## Retinol dehydrogenase 13 (RDH13), Homo sapiens [Q8NBN7] (entries 1 to 289 of 579)

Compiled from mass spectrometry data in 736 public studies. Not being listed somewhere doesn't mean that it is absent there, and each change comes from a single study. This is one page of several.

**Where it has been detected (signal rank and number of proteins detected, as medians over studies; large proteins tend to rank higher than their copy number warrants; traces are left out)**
• right atrium | rank 710 of 5200 (2 studies, 700 to 720)
• left atrium | rank 750 of 5300 (1 study)
• left ventricle | rank 740 of 5000 (5 studies, 560 to 1100)
• right ventricle myocardium | rank 600 of 2600 (1 study)
• heart left ventricle | rank 730 of 3100 (5 studies, 640 to 1200)
• MEG-01 cells | rank 1100 of 7300 (2 studies, 470 to 1800)
• urothelial cells (Homo sapiens with BK polyomavirus) | rank 1300 of 7500 (1 study)
• PSN1 cells | rank 1500 of 8900 (1 study)
• left ventricle myocardium | rank 820 of 2700 (3 studies, 380 to 1200)
• colon goblet cells | rank 1300 of 6800 (1 study)
• skin tumor | rank 1300 of 6500 (1 study)
• urothelial cells | rank 1400 of 7500 (1 study)
• VL-17A cells | rank 1300 of 6100 (1 study)
• interventricular septum | rank 1200 of 5400 (1 study)
• left atrial appendage | rank 780 of 2200 (1 study)
• placenta | rank 780 of 2000 (2 studies)
• cervical squamous cell carcinoma cells | rank 1400 of 6300 (1 study)
• heart | rank 1100 of 3500 (4 studies, 700 to 1200)
• placenta barrier model | rank 1500 of 7000 (1 study)
• induced hepatocytes | rank 1400 of 5900 (1 study)
• KM12C cells | rank 1600 of 6800 (1 study)
• 22Rv1 cells | rank 1400 of 5600 (6 studies, 690 to 2200)
• bladder cancer cell lines | rank 1300 of 4900 (1 study)
• rectal cancer | rank 1200 of 4000 (1 study)
• H460 cells | rank 1600 of 6500 (1 study)
• Flp-In T-REx 293 cells | rank 1900 of 8300 (1 study)
• occipital artery | rank 1300 of 4200 (1 study)
• acute myeloid leukemia cells | rank 1400 of 4300 (1 study)
• skeletal muscle | rank 1200 of 3400 (6 studies, 870 to 2900)
• skin organoid epidermis | rank 1800 of 7100 (1 study)
• brain | rank 1400 of 4700 (3 studies, 1400 to 3000)
• LNCaP cells | rank 1500 of 5000 (8 studies, middle half 1300 to 2000)
• iPSC-derived dopaminergic neurons | rank 2000 of 8800 (1 study)
• SNU-C5 cells (Homo sapiens with Escherichia coli) | rank 2100 of 9100 (1 study)
• trophoblast stem cells | rank 1600 of 5200 (2 studies, 1500 to 1700)
• OVSAHO cells | rank 1600 of 5000 (1 study)
• patient-derived tumoroids | rank 1800 of 6600 (1 study)
• C3A cells | rank 1300 of 3400 (1 study)
• SW1463 cells | rank 2100 of 8600 (1 study)
• jejunal enterocytes | rank 1800 of 6200 (1 study)
• SNU-C5 cells | rank 2000 of 8000 (1 study)
• kidney cortex | rank 1600 of 4600 (2 studies, 1500 to 1600)
• ReN-derived astrocytes | rank 1100 of 2300 (1 study)
• KYSE-270 cells | rank 2100 of 8300 (1 study)
• chorionic villi | rank 900 of 1500 (1 study)
• HBLAK cells | rank 1100 of 2400 (1 study)
• soleus muscle | rank 1600 of 4700 (2 studies, 1500 to 1700)
• kidney | rank 1400 of 3600 (6 studies, 1200 to 3100)
• NCI-H1975 cells | rank 2100 of 7900 (1 study)
• skin fibroblasts | rank 2000 of 7300 (2 studies, 2000 to 2100)
• trophectoderm-like cells | rank 2200 of 8600 (1 study)
• QBI-293 cells | rank 2000 of 7000 (1 study)
• OV231 cells | rank 2100 of 7200 (1 study)
• KURAMOCHI cells | rank 1700 of 5100 (1 study)
• K562 cells | rank 1900 of 5900 (23 studies, middle half 1300 to 2300)
• Purkinje cells | rank 1400 of 3400 (1 study)
• lung microvascular endothelial cells | rank 1700 of 4600 (1 study)
• prostate cancer cells | rank 2100 of 7100 (3 studies, 610 to 4500)
• skeletal muscle fibers | rank 1200 of 2400 (2 studies, 920 to 1500)
• placental villi (Homo sapiens with Zika virus) | rank 1400 of 3200 (1 study)
• SK-BR-3 cells | rank 1900 of 5600 (3 studies, 1600 to 3100)
• IGROV1 cells | rank 1800 of 5200 (1 study)
• LS180 cells | rank 2600 of 11000 (1 study)
• colorectal adenoma | rank 1800 of 5200 (2 studies, 1700 to 1900)
• NCI-H660 cells | rank 2500 of 9500 (1 study)
• colon organoids | rank 2200 of 7500 (1 study)
• mobilized peripheral blood CD34+ cells | rank 2400 of 8300 (1 study)
• Merkel cell carcinoma xenograft tumor (Homo sapiens with Mus musculus) | rank 2700 of 11000 (1 study)
• iPSC-derived macrophages | rank 1900 of 5300 (3 studies, 1500 to 2400)
• right atrial appendage | rank 1600 of 3900 (1 study)
• proximal tubular epithelial cells | rank 2100 of 6400 (1 study)
• epithelial cells | rank 1400 of 2900 (1 study)
• placental villi | rank 1500 of 3200 (1 study)
• iPSC-derived cardiomyocytes | rank 2000 of 6000 (5 studies, 1200 to 3500)
• temporal artery | rank 1700 of 4200 (1 study)
• primary hepatocytes | rank 1900 of 5400 (2 studies, 1400 to 2400)
• Hep3B2.1-7 cells | rank 2100 of 6600 (1 study)
• PEO1 cells | rank 2100 of 6300 (1 study)
• RT-112 cells | rank 1400 of 2600 (1 study)
• limbal epithelial stem cells | rank 1700 of 4100 (1 study)
• substantia nigra | rank 1900 of 5000 (2 studies, 1500 to 2300)
• colorectal tumor | rank 2400 of 8000 (2 studies, 2100 to 2700)
• H1299 cells | rank 2300 of 7500 (2 studies, 1700 to 3000)
• iPSC-derived astrocytes | rank 2200 of 6800 (3 studies, 1900 to 2400)
• imBMEP-A cells | rank 1600 of 3500 (1 study)
• VCaP cells | rank 2200 of 6300 (2 studies, 1900 to 2500)
• SW480 and SW620 cells | rank 1700 of 3700 (1 study)
• ME-1 cells | rank 2100 of 5800 (1 study)
• craniopharyngioma | rank 2000 of 5300 (1 study)
• temporal cortex | rank 2000 of 4800 (2 studies, 1700 to 2300)
• prefrontal cortex | rank 2600 of 8500 (1 study)
• exocrine pancreas | rank 2200 of 5800 (2 studies, 2100 to 2300)
• AMO-1 cells | rank 2100 of 5300 (1 study)
• LS174T cells | rank 2200 of 6000 (1 study)
• cerebellum | rank 1700 of 3300 (1 study)
• renal proximal tubular epithelial cells | rank 2500 of 7500 (1 study)
• KM12SM cells | rank 2400 of 6700 (1 study)
• myocardium | rank 1600 of 2800 (1 study)
• transplanted colon organoids | rank 2000 of 4700 (1 study)
• NUGC-4 cells | rank 1400 of 2300 (1 study)
• A431 cells | rank 2700 of 7900 (3 studies, 2300 to 3400)
• gastric cancer cell lines | rank 2600 of 7500 (1 study)
• mesenchymal stem cells | rank 2500 of 6900 (2 studies, 2100 to 2900)
• epidermis of skin equivalent | rank 1800 of 3700 (1 study)
• synovial membrane | rank 2500 of 7000 (1 study)
• HCT116 cells | rank 2300 of 5800 (27 studies, middle half 2100 to 2700)
• ABC-1 cells | rank 1700 of 3300 (1 study)
• PC-3 cells | rank 2400 of 6400 (9 studies, middle half 1700 to 2500)
• N/TERT-1 keratinocytes | rank 2500 of 6900 (1 study)
• RERF-LC-KJ cells | rank 1700 of 3300 (1 study)
• HT-29 cells | rank 2600 of 7500 (5 studies, 1000 to 3400)
• cancer cell lines | rank 2500 of 6900 (2 studies, 2000 to 3100)
• induced neurons | rank 2700 of 7600 (3 studies, 900 to 4300)
• kidney tubulointerstitium | rank 2500 of 6800 (1 study)
• MCF10A cells | rank 2500 of 6800 (6 studies, 1700 to 3600)
• RPMI-8226 cells | rank 2400 of 6200 (2 studies, 2100 to 2700)
• renal proximal tubular epithelial cells (Homo sapiens with BK polyomavirus) | rank 2700 of 7500 (1 study)
• KM12L4a cells | rank 2300 of 5600 (1 study)
• pancreatic stroma | rank 2300 of 5300 (1 study)
• SET-2 cells | rank 2400 of 5900 (1 study)
• neural progenitor cells | rank 2500 of 6500 (4 studies, 1200 to 3300)
• exocrine pancreas parenchyma | rank 2400 of 5900 (1 study)
• GSC456 glioblastoma stem cells | rank 2600 of 7000 (1 study)
• endometrium | rank 2000 of 4000 (1 study)
• HepG2 cells | rank 2500 of 6400 (18 studies, middle half 1800 to 2900)
• microglia | rank 2700 of 7200 (1 study)
• SUM159PT cells | rank 2500 of 6400 (3 studies, 2400 to 3100)
• SK-MEL-28 cells | rank 2600 of 7000 (2 studies, 1900 to 3400)
• jejunal mucosa | rank 2500 of 6400 (1 study)
• MOLM-13 cells | rank 2800 of 7600 (2 studies, 2500 to 3000)
• liver metastasis | rank 2700 of 7000 (1 study)
• bronchial epithelial cells (Homo sapiens with Severe acute respiratory syndrome-related coronavirus) | rank 2300 of 5400 (1 study)
• cerebral organoids | rank 2700 of 7200 (4 studies, 1600 to 4800)
• RD cells | rank 2800 of 7700 (2 studies, 2600 to 3100)
• NCI-H292 cells | rank 2500 of 6000 (1 study)
• MCF-7 cells | rank 2700 of 6800 (14 studies, middle half 2300 to 3800)
• Huh7 cells (Homo sapiens with MERS coronavirus) | rank 2700 of 6900 (1 study)
• hepatocyte-like cells | rank 1800 of 3300 (1 study)
• leukemic stem/progenitor cells | rank 2900 of 7800 (1 study)
• cerebral cortex | rank 2400 of 5500 (4 studies, 1800 to 3100)
• hepatocytes | rank 2100 of 4300 (6 studies, 1900 to 2800)
• BT12 cells | rank 1600 of 2400 (1 study)
• CD4+ T cells | rank 2900 of 7700 (2 studies, 820 to 4900)
• low-grade serous ovarian carcinoma cell lines | rank 2400 of 5500 (1 study)
• HEL92.1.7 cells | rank 2500 of 5800 (1 study)
• entorhinal cortex | rank 2300 of 4800 (1 study)
• Huh7 cells (Homo sapiens with Severe acute respiratory syndrome coronavirus 2) | rank 2900 of 7600 (1 study)
• KMS-34 cells | rank 2300 of 4700 (1 study)
• Calu-3 cells | rank 2800 of 7400 (2 studies, 2800 to 2900)
• THP-1 macrophages (Homo sapiens with Vaccinia virus) | rank 2800 of 7200 (1 study)
• pancreas | rank 2600 of 6200 (3 studies, 1500 to 3000)
• OMM2.3 cells | rank 1900 of 3300 (1 study)
• AGS cells | rank 2400 of 5300 (3 studies, 2100 to 2800)
• kidney tubules | rank 2300 of 5000 (1 study)
• 293T cells (Homo sapiens with Severe acute respiratory syndrome coronavirus 2) | rank 2900 of 7600 (1 study)
• CD34+ hematopoietic stem/progenitor cells | rank 2800 of 7000 (1 study)
• stem cell-derived cardiomyocyte aggregates | rank 2100 of 4000 (1 study)
• retinal pigment epithelium | rank 2800 of 7100 (1 study)
• Ishikawa cells | rank 2500 of 5400 (2 studies, 2400 to 2500)
• HEL cells | rank 2500 of 5500 (1 study)
• cardiac organoids | rank 2400 of 5000 (2 studies, 1900 to 2800)
• H1975 cells | rank 1900 of 3000 (1 study)
• THP-1 cells | rank 2600 of 6100 (10 studies, middle half 2300 to 3200)
• liver spheroids | rank 2600 of 5900 (1 study)
• BLM cells | rank 3000 of 7700 (1 study)
• UPMD2 cells | rank 1900 of 3200 (1 study)
• HaCaT cells | rank 2600 of 5800 (5 studies, 1300 to 3600)
• breast tumor | rank 2400 of 4900 (3 studies, 1300 to 3000)
• A2780 cells | rank 2700 of 6100 (4 studies, 1000 to 3300)
• MIA PaCa-2 cells | rank 2800 of 6900 (4 studies, 1900 to 4200)
• pancreatic islets | rank 2600 of 5800 (2 studies, 2500 to 2700)
• OPM-2 cells | rank 3100 of 8100 (1 study)
• KM12 cells | rank 2500 of 5500 (2 studies, 1300 to 3800)
• PLB-985 cells | rank 2600 of 5900 (1 study)
• Ramos cells | rank 2800 of 6600 (3 studies, 2600 to 2900)
• BT-474 cells | rank 3000 of 7700 (2 studies)
• H4 neuroglioma cells | rank 2000 of 3500 (1 study)
• hippocampal graft (Homo sapiens with Mus musculus) | rank 3000 of 7600 (1 study)
• MV4-11 cells | rank 2800 of 6700 (5 studies, 2500 to 4300)
• 293T cells | rank 3000 of 7600 (1 study)
• HAP1 cells | rank 2900 of 7100 (10 studies, middle half 2500 to 3300)
• Huh7 cells | rank 3000 of 7400 (9 studies, middle half 2800 to 3700)
• SW620 cells | rank 2800 of 6800 (3 studies, 2600 to 3500)
• lung adenocarcinoma cells | rank 2900 of 7100 (2 studies, 2400 to 3400)
• Kasumi-1 cells | rank 2500 of 5200 (2 studies, 2200 to 2800)
• white matter | rank 2900 of 6900 (1 study)
• OVCAR-3 cells | rank 3200 of 8700 (2 studies, 3200 to 3300)
• pluripotent stem cells | rank 2600 of 5600 (1 study)
• NIH:OVCAR-3 cells | rank 2500 of 4900 (1 study)
• A549 cells (Homo sapiens with Human adenovirus C serotype 5) | rank 2600 of 5600 (1 study)
• medulloblastoma tumor | rank 3200 of 8300 (1 study)
• LP-1 cells | rank 3200 of 8100 (1 study)
• SW480 cells | rank 3000 of 6900 (7 studies, 1000 to 3700)
• chronic lymphocytic leukemia cells | rank 2000 of 3000 (1 study)
• CaOV3 cells | rank 2500 of 5000 (1 study)
• thyroid gland | rank 2300 of 4100 (2 studies, 2200 to 2400)
• H441 cells | rank 3100 of 7700 (2 studies, 2900 to 3400)
• head and neck squamous cell carcinoma tumor | rank 3400 of 9200 (1 study)
• blood outgrowth endothelial cells | rank 3300 of 8300 (1 study)
• Calu-3 cells (Homo sapiens with Severe acute respiratory syndrome coronavirus 2) | rank 3100 of 7400 (4 studies, 2200 to 4300)
• RC-K8 cells | rank 3200 of 7800 (1 study)
• adrenal gland | rank 3000 of 6900 (2 studies, 1300 to 4700)
• T-REx-293 cells | rank 3400 of 8900 (1 study)
• colon | rank 2400 of 4400 (5 studies, 1200 to 3000)
• thoracic aorta | rank 3000 of 6800 (1 study)
• SNU-423 cells | rank 2900 of 6600 (1 study)
• A549-hACE2 cells (Homo sapiens with Severe acute respiratory syndrome coronavirus 2) | rank 3000 of 6700 (1 study)
• A549-hACE2 cells | rank 3000 of 6700 (1 study)
• EBC-1 cells | rank 3000 of 7100 (1 study)
• esophagus | rank 2800 of 6000 (1 study)
• A549-ACE2 cells | rank 2800 of 5700 (2 studies, 2400 to 3100)
• granulosa cells | rank 2500 of 4600 (3 studies, 2300 to 3200)
• iPSC-derived midbrain dopaminergic neurons | rank 3000 of 6800 (2 studies, 2800 to 3200)
• ChiPS4 cells | rank 2300 of 3900 (1 study)
• jejunal enteroids | rank 3000 of 6700 (1 study)
• bronchial epithelial cells (Homo sapiens with Severe acute respiratory syndrome coronavirus 2) | rank 2700 of 5400 (1 study)
• nasal epithelium ALI culture (Homo sapiens with Severe acute respiratory syndrome coronavirus 2) | rank 2400 of 4300 (1 study)
• HEK293 cells | rank 3100 of 7100 (30 studies, middle half 2300 to 3700)
• hepatocyte spheroids | rank 2100 of 3200 (1 study)
• prostate tumor orthograft (Homo sapiens with Mus musculus) | rank 2000 of 3100 (1 study)
• kidney endothelial cells | rank 3400 of 8500 (1 study)
• SW48 cells | rank 2200 of 3400 (1 study)
• TEX cells | rank 3000 of 6800 (1 study)
• glioblastoma cells | rank 3100 of 7200 (3 studies, 2600 to 3300)
• differentiated neurons | rank 2100 of 3200 (1 study)
• nasal epithelium ALI culture | rank 2400 of 4300 (1 study)
• NCI-H2030 cells | rank 2900 of 6200 (1 study)
• dermal microvascular endothelial cells | rank 3000 of 6700 (2 studies, 2800 to 3300)
• 92-1 cells | rank 2000 of 2900 (1 study)
• frontal cortex | rank 2300 of 3900 (4 studies, 2100 to 2400)
• bile duct | rank 2500 of 4600 (1 study)
• ovarian tumor | rank 3200 of 7300 (3 studies, 2400 to 3500)
• UT-7 cells | rank 2900 of 5900 (1 study)
• pancreatic cancer cells | rank 3000 of 6300 (3 studies, 910 to 3200)
• pancreatic tumor epithelium | rank 2100 of 3200 (1 study)
• brain microvascular endothelial cells | rank 3000 of 6500 (2 studies, 3000 to 3100)
• SCC13 cells | rank 2500 of 4400 (1 study)
• RH36 cells | rank 2500 of 4300 (1 study)
• bone marrow plasma cells | rank 2900 of 5900 (1 study)
• subcutaneous adipose tissue | rank 2600 of 4800 (2 studies, 2600 to 2700)
• LGG275 astrocytoma cells | rank 2800 of 5300 (1 study)
• LM2 cells | rank 3300 of 7400 (1 study)
• cardiac endothelial cells | rank 3500 of 8400 (1 study)
• HEK293 Flp-In cells | rank 3500 of 8400 (1 study)
• telencephalic organoids | rank 2900 of 5900 (1 study)
• HT-1080 cells | rank 3500 of 8200 (3 studies, 3100 to 5400)
• A549 cells | rank 3300 of 7200 (17 studies, middle half 2600 to 3800)
• tumor | rank 3000 of 6200 (1 study)
• glioblastoma primary cells | rank 2200 of 3200 (1 study)
• Huh7 cells (Homo sapiens with SARS coronavirus) | rank 3100 of 6500 (1 study)
• THP-1 cells (Homo sapiens with Semliki Forest virus) | rank 2700 of 4900 (1 study)
• neurons | rank 2900 of 5800 (1 study)
• liver endothelial cells | rank 3500 of 8400 (1 study)
• skin | rank 2800 of 5400 (1 study)
• RPE-1 cells | rank 2600 of 4600 (1 study)
• THP-1 macrophages | rank 2900 of 5500 (5 studies, 2100 to 3700)
• naive T cells | rank 2800 of 5400 (1 study)
• urothelial tumor cells | rank 2400 of 3700 (1 study)
• GP2d cells | rank 3100 of 6200 (1 study)
• LNCaP AI cells | rank 3200 of 6700 (1 study)
• CA1 region of hippocampus | rank 2800 of 5300 (1 study)
• cancer-associated fibroblasts | rank 3100 of 6400 (1 study)
• KG-1 cells | rank 3000 of 6000 (1 study)
• T cells | rank 2800 of 5300 (2 studies, 2400 to 3300)
• hippocampus | rank 2500 of 4200 (3 studies, 2500 to 3000)
• OE19 cells | rank 2200 of 3200 (1 study)
• astrocytes | rank 2900 of 5600 (1 study)
• liver | rank 2700 of 4900 (14 studies, middle half 2400 to 2900)
• U-87 MG cells | rank 3500 of 7900 (2 studies, 3200 to 3800)
• HPAC cells | rank 3100 of 6100 (1 study)
• sensorimotor cortex | rank 2200 of 3200 (1 study)
• iPSC-derived astrocytes (Homo sapiens with JC polyomavirus) | rank 3400 of 7600 (1 study)
• synovial fibroblasts | rank 3100 of 6000 (1 study)
• HCT-15 cells | rank 3000 of 5900 (2 studies, 2600 to 3400)
• BE(2)-C cells | rank 3400 of 7400 (1 study)
• bronchial epithelial cells | rank 2700 of 4600 (2 studies, 2500 to 2900)
• memory T cells | rank 3000 of 5500 (1 study)
• HEK293T cells | rank 3300 of 7000 (21 studies, middle half 3100 to 3600)
• bone marrow mesenchymal stromal cells | rank 2800 of 4800 (2 studies, 2500 to 3000)
• QH cells | rank 2400 of 3500 (1 study)
• RKO cells | rank 3400 of 7300 (3 studies, 2800 to 4300)
• keratinocytes | rank 2600 of 4300 (3 studies, 2100 to 2800)
• blood platelets | rank 2400 of 3700 (2 studies, 2100 to 2800)
• SH-SY5Y cells | rank 3500 of 7500 (11 studies, middle half 3200 to 3800)
• skin-derived mast cells | rank 2600 of 4100 (1 study)
• DLD-1 cells | rank 3600 of 7800 (4 studies, 2500 to 4800)
• MFM223 and MDA-MB-231 cells | rank 3400 of 6900 (1 study)
• MM.1S cells | rank 3100 of 5900 (7 studies, 1700 to 3800)
• Caco-2 cells (Homo sapiens with Severe acute respiratory syndrome coronavirus 2) | rank 3200 of 6100 (2 studies, 2600 to 3800)